## 21-HDoHE

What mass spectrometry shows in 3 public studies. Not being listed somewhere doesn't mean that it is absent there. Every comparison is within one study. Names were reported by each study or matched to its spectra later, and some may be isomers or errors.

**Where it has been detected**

* heart (Mus musculus) [1 study]
* lung (Mus musculus) [1 study]
* colon (Mus musculus) [1 study]